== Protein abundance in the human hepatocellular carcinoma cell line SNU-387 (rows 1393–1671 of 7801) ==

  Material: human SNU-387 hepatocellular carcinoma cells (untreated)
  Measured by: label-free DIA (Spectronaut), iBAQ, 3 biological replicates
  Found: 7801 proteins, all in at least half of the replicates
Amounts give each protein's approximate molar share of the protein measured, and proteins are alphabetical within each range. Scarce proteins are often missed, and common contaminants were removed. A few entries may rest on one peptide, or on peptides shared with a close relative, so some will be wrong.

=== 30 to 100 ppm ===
gene	protein name
AAMDC	Mth938 domain-containing protein
ABCF1	ATP-binding cassette sub-family F member 1
ABHD12	Lysophosphatidylserine lipase ABHD12
ABI1	Abl interactor 1
ACAA1	3-ketoacyl-CoA thiolase, peroxisomal
ADD3	Gamma-adducin
ADISSP	Adipose-secreted signaling protein
ADSL	Adenylosuccinate lyase
AFG3L2	Mitochondrial inner membrane m-AAA protease component AFG3L2
AGFG1	Arf-GAP domain and FG repeat-containing protein 1
AIDA	Axin interactor, dorsalization-associated protein
AMPD2	AMP deaminase 2
ANPEP	Aminopeptidase N
AP3B1	AP-3 complex subunit beta-1
APOE	Apolipoprotein E
APOO	MICOS complex subunit MIC26
ARL2	ADP-ribosylation factor-like protein 2
ASL	Argininosuccinate lyase
ATP2B1	Plasma membrane calcium-transporting ATPase 1
ATP6V0D1	V-type proton ATPase subunit d 1
ATP6V1G1	V-type proton ATPase subunit G 1
BCAT1	Branched-chain-amino-acid aminotransferase, cytosolic
BCAT2	Branched-chain-amino-acid aminotransferase, mitochondrial
BCLAF1	Bcl-2-associated transcription factor 1
BIN1	Myc box-dependent-interacting protein 1
BUD31	Protein BUD31 homolog
CAD	Multifunctional protein CAD
CAMK2D	Calcium/calmodulin-dependent protein kinase type II subunit delta
CAP2	Adenylyl cyclase-associated protein 2
CARS1	Cysteine--tRNA ligase, cytoplasmic
CAT	Catalase
CCAR2	Cell cycle and apoptosis regulator protein 2
CCDC47	PAT complex subunit CCDC47
CCDC6	Coiled-coil domain-containing protein 6
CD2BP2	CD2 antigen cytoplasmic tail-binding protein 2
CDH2	Cadherin-2
CDK5RAP3	CDK5 regulatory subunit-associated protein 3
CEPT1	Choline/ethanolaminephosphotransferase 1
CFAP20	Cilia- and flagella-associated protein 20
CHCHD2	Coiled-coil-helix-coiled-coil-helix domain-containing protein 2
CHI3L1	Chitinase-3-like protein 1
CHLSN	Protein cholesin
CHMP4A	Charged multivesicular body protein 4a
CHRAC1	Chromatin accessibility complex protein 1
CIRBP	Cold-inducible RNA-binding protein
CISD2	CDGSH iron-sulfur domain-containing protein 2
CMBL	Carboxymethylenebutenolidase homolog
CNP	2',3'-cyclic-nucleotide 3'-phosphodiesterase
CNPY3	Protein canopy homolog 3
COASY	Bifunctional coenzyme A synthase
COL12A1	Collagen alpha-1(XII) chain
COPS2	COP9 signalosome complex subunit 2
COPS4	COP9 signalosome complex subunit 4
COPS6	COP9 signalosome complex subunit 6
CPNE3	Copine-3
CSNK2B	Casein kinase II subunit beta
CTNNB1	Catenin beta-1
CTPS1	CTP synthase 1
CTSA	Lysosomal protective protein
CWC15	Spliceosome-associated protein CWC15 homolog
CYB5A	Cytochrome b5
CYFIP1	Cytoplasmic FMR1-interacting protein 1
DBN1	Drebrin
DCTN4	Dynactin subunit 4
DCTPP1	dCTP pyrophosphatase 1
DCXR	L-xylulose reductase
DDX19A	ATP-dependent RNA helicase DDX19A
DDX42	ATP-dependent RNA helicase DDX42
DFFA	DNA fragmentation factor subunit alpha
DHFR	Dihydrofolate reductase
DIABLO	Diablo IAP-binding mitochondrial protein
DIAPH1	Protein diaphanous homolog 1
DMTN	Dematin
DNAJC7	DnaJ homolog subfamily C member 7
DPYSL5	Dihydropyrimidinase-related protein 5
DRG2	Developmentally-regulated GTP-binding protein 2
DUSP23	Dual specificity protein phosphatase 23
DUSP3	Dual specificity protein phosphatase 3
DUT	Deoxyuridine 5'-triphosphate nucleotidohydrolase, mitochondrial
ECPAS	Proteasome adapter and scaffold protein ECM29
EEA1	Early endosome antigen 1
EIF3M	Eukaryotic translation initiation factor 3 subunit M
EIF5B	Eukaryotic translation initiation factor 5B
EMC2	ER membrane protein complex subunit 2
EPN1	Epsin-1
ERAP2	Endoplasmic reticulum aminopeptidase 2
ERLIN1	Erlin-1
FAF1	FAS-associated factor 1
FAF2	FAS-associated factor 2
FAHD2A	Oxaloacetate tautomerase FAHD2A, mitochondrial
FHL1	Four and a half LIM domains protein 1
FKBP11	Peptidyl-prolyl cis-trans isomerase FKBP11
FLII	Protein flightless-1 homolog
FN1	Fibronectin
FTO	Alpha-ketoglutarate-dependent dioxygenase FTO
GABARAPL2	Gamma-aminobutyric acid receptor-associated protein-like 2
GCN1	Stalled ribosome sensor GCN1
GLB1	Beta-galactosidase
GNS	N-acetylglucosamine-6-sulfatase
GPX1	Glutathione peroxidase 1
GRK2	Beta-adrenergic receptor kinase 1
GSTM2	Glutathione S-transferase Mu 2
H1-1	Histone H1.1
H6PD	GDH/6PGL endoplasmic bifunctional protein
HDAC1	Histone deacetylase 1
HEXA	Beta-hexosaminidase subunit alpha
HMGA2	High mobility group protein HMGI-C
HMOX2	Heme oxygenase 2
HNRNPUL1	Heterogeneous nuclear ribonucleoprotein U-like protein 1
HSD17B11	Estradiol 17-beta-dehydrogenase 11
HUWE1	E3 ubiquitin-protein ligase HUWE1
IAH1	Isoamyl acetate-hydrolyzing esterase 1 homolog
IDH3B	Isocitrate dehydrogenase [NAD] subunit beta, mitochondrial
IFI16	Gamma-interferon-inducible protein 16
IRAG2	Inositol 1,4,5-triphosphate receptor associated 2
ISG15	Ubiquitin-like protein ISG15
ITGA3	Integrin alpha-3
JPT1	Jupiter microtubule associated homolog 1
KCTD14	BTB/POZ domain-containing protein KCTD14
KPNA4	Importin subunit alpha-3
LEMD2	LEM domain-containing protein 2
LIN7C	Protein lin-7 homolog C
LNPK	Endoplasmic reticulum junction formation protein lunapark
LONP1	Lon protease homolog, mitochondrial
LRPAP1	Alpha-2-macroglobulin receptor-associated protein
LRRC40	Leucine-rich repeat-containing protein 40
LRRFIP1	Leucine-rich repeat flightless-interacting protein 1
LYPLA2	Acyl-protein thioesterase 2
MCM2	DNA replication licensing factor MCM2
MCM4	DNA replication licensing factor MCM4
MCM6	DNA replication licensing factor MCM6
MGST2	Microsomal glutathione S-transferase 2
MIEN1	Migration and invasion enhancer 1
MOB1B	MOB kinase activator 1B
MPST	3-mercaptopyruvate sulfurtransferase
MRPL13	Large ribosomal subunit protein uL13m
MRPL17	Large ribosomal subunit protein bL17m
MRPL23	Large ribosomal subunit protein uL23m
MRPL41	Large ribosomal subunit protein mL41
MRPS21	Small ribosomal subunit protein bS21m
MRPS28	Small ribosomal subunit protein bS1m
MRPS33	Small ribosomal subunit protein mS33
MRTO4	mRNA turnover protein 4 homolog
MTCH1	Mitochondrial carrier homolog 1
NAA10	N-alpha-acetyltransferase 10
NAA50	N-alpha-acetyltransferase 50
NAE1	NEDD8-activating enzyme E1 regulatory subunit
NAPG	Gamma-soluble NSF attachment protein
NDUFA12	NADH dehydrogenase [ubiquinone] 1 alpha subcomplex subunit 12
NDUFA2	NADH dehydrogenase [ubiquinone] 1 alpha subcomplex subunit 2
NDUFA6	NADH dehydrogenase [ubiquinone] 1 alpha subcomplex subunit 6
NDUFB2	NADH dehydrogenase [ubiquinone] 1 beta subcomplex subunit 2, mitochondrial
NDUFB9	NADH dehydrogenase [ubiquinone] 1 beta subcomplex subunit 9
NDUFS8	NADH dehydrogenase [ubiquinone] iron-sulfur protein 8, mitochondrial
NFU1	NFU1 iron-sulfur cluster scaffold homolog, mitochondrial
NHP2	H/ACA ribonucleoprotein complex subunit 2
NIBAN1	Protein Niban 1
NME3	Nucleoside diphosphate kinase 3
NOP10	H/ACA ribonucleoprotein complex subunit 3
NQO1	NAD(P)H dehydrogenase [quinone] 1
NSDHL	Sterol-4-alpha-carboxylate 3-dehydrogenase, decarboxylating
NSUN2	RNA cytosine C(5)-methyltransferase NSUN2
NUP35	Nucleoporin NUP35
OGFR	Opioid growth factor receptor
OXSR1	Serine/threonine-protein kinase OSR1
PAPSS2	Bifunctional 3'-phosphoadenosine 5'-phosphosulfate synthase 2
PARVA	Alpha-parvin
PAWR	PRKC apoptosis WT1 regulator protein
PCYOX1	Prenylcysteine oxidase 1
PCYT1B	Choline-phosphate cytidylyltransferase B
PEF1	Peflin
PGAM5	Serine/threonine-protein phosphatase PGAM5, mitochondrial
PGP	Glycerol-3-phosphate phosphatase
PHF5A	PHD finger-like domain-containing protein 5A
PLPBP	Pyridoxal phosphate homeostasis protein
PML	Protein PML
PNN	Pinin
PNPO	Pyridoxine-5'-phosphate oxidase
POLDIP3	Polymerase delta-interacting protein 3
PPIL3	Peptidyl-prolyl cis-trans isomerase-like 3
PPP1CB	Serine/threonine-protein phosphatase PP1-beta catalytic subunit
PPP1CC	Serine/threonine-protein phosphatase PP1-gamma catalytic subunit
PPP1R13L	RelA-associated inhibitor
PPP1R14B	Protein phosphatase 1 regulatory subunit 14B
PPP3CA	Protein phosphatase 3 catalytic subunit alpha
PPP6C	Serine/threonine-protein phosphatase 6 catalytic subunit
PREP	Prolyl endopeptidase
PRMT5	Protein arginine N-methyltransferase 5
PRPF8	Pre-mRNA-processing-splicing factor 8
PRPSAP1	Phosphoribosyl pyrophosphate synthase-associated protein 1
PSIP1	PC4 and SFRS1-interacting protein
PSMG1	Proteasome assembly chaperone 1
PTPA	Serine/threonine-protein phosphatase 2A activator
PTPN1	Tyrosine-protein phosphatase non-receptor type 1
PTRH2	Peptidyl-tRNA hydrolase 2, mitochondrial
PURB	Transcriptional regulator protein Pur-beta
PYCARD	Apoptosis-associated speck-like protein containing a CARD
PYCR2	Pyrroline-5-carboxylate reductase 2
RAB21	Ras-related protein Rab-21
RAB23	Ras-related protein Rab-23
RAB27A	Ras-related protein Rab-27A
RALA	Ras-related protein Ral-A
RBBP7	Histone-binding protein RBBP7
RBM8A	RNA-binding protein 8A
RBMS1	RNA-binding motif, single-stranded-interacting protein 1
RCC2	Protein RCC2
RELA	Transcription factor p65
RFC4	Replication factor C subunit 4
RNASEH2C	Ribonuclease H2 subunit C
RNF169	E3 ubiquitin-protein ligase RNF169
RP2	Protein XRP2
S100A4	Protein S100-A4
SAFB2	Scaffold attachment factor B2
SAP18	Histone deacetylase complex subunit SAP18
SAR1B	Small COPII coat GTPase SAR1B
SCAMP2	Secretory carrier-associated membrane protein 2
SDC4	Syndecan-4
SEC13	Protein SEC13 homolog
SEC23IP	SEC23-interacting protein
SEC63	Translocation protein SEC63 homolog
SEPTIN8	Septin-8
SF3A2	Splicing factor 3A subunit 2
SF3B4	Splicing factor 3B subunit 4
SH3GLB2	Endophilin-B2
SHTN1	Shootin-1
SLC25A4	ADP/ATP translocase 1
SMAP	Small acidic protein
SMC2	Structural maintenance of chromosomes protein 2
SMU1	WD40 repeat-containing protein SMU1
SNAP23	Synaptosomal-associated protein 23
SNRNP200	U5 small nuclear ribonucleoprotein 200 kDa helicase
SNRNP40	U5 small nuclear ribonucleoprotein 40 kDa protein
SNRPF	Small nuclear ribonucleoprotein F
SNTB2	Beta-2-syntrophin
SNX1	Sorting nexin-1
SNX6	Sorting nexin-6
SPATS2L	SPATS2-like protein
SPC24	Kinetochore protein Spc24
SPR	Sepiapterin reductase
SRP54	Signal recognition particle subunit SRP54
SRP72	Signal recognition particle subunit SRP72
SRRM2	Serine/arginine repetitive matrix protein 2
SRRT	Serrate RNA effector molecule homolog
SSU72	RNA polymerase II subunit A C-terminal domain phosphatase SSU72
STAT3	Signal transducer and activator of transcription 3
SUCLA2	Succinate--CoA ligase [ADP-forming] subunit beta, mitochondrial
SUPT16H	FACT complex subunit SPT16
TCERG1	Transcription elongation regulator 1
TIA1	Cytotoxic granule associated RNA binding protein TIA1
TIAL1	Nucleolysin TIAR
TIMM44	Mitochondrial import inner membrane translocase subunit TIM44
TIMM9	Mitochondrial import inner membrane translocase subunit Tim9
TIPRL	TIP41-like protein
TM9SF3	Transmembrane 9 superfamily member 3
TMED7	Transmembrane emp24 domain-containing protein 7
TMEM123	Porimin
TNS3	Tensin-3
TOLLIP	Toll-interacting protein
TOMM34	Mitochondrial import receptor subunit TOM34
TP53I3	Quinone oxidoreductase PIG3
TPR	Nucleoprotein TPR
TRIP13	Pachytene checkpoint protein 2 homolog
TRIR	Telomerase RNA component interacting RNase
TSPO	Translocator protein
TUBG1	Tubulin gamma-1 chain
TWF2	Twinfilin-2
UBE2C	Ubiquitin-conjugating enzyme E2 C
UBE2V2	Ubiquitin-conjugating enzyme E2 variant 2
UBFD1	Ubiquitin domain-containing protein UBFD1
UBXN4	UBX domain-containing protein 4
UCHL5	Ubiquitin carboxyl-terminal hydrolase isozyme L5
UFL1	E3 UFM1-protein ligase 1
UGT1A10	UDP-glucuronosyltransferase 1A10
UMPS	Uridine 5'-monophosphate synthase
UQCRQ	Cytochrome b-c1 complex subunit 8
XPO1	Exportin-1
YES1	Tyrosine-protein kinase Yes
YIPF5	Protein YIPF5
ZNF207	BUB3-interacting and GLEBS motif-containing protein ZNF207